# Chlorocebus sabaeus NADH:ubiquinone oxidoreductase core subunit S1 (NDUFS1) [A0A0D9RCY6]

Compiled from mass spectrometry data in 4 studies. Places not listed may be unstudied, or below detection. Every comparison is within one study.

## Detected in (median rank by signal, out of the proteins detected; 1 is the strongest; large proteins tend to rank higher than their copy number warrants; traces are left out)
COS-7 cells [rank 830 of 7900 (1 study)]
Vero E6 cells (Chlorocebus sabaeus with Severe acute respiratory syndrome coronavirus 2) [rank 1300 of 4400 (3 studies, 570 to 1700)]
Vero E6 cells [rank 1700 of 5100 (2 studies, 1200 to 2100)]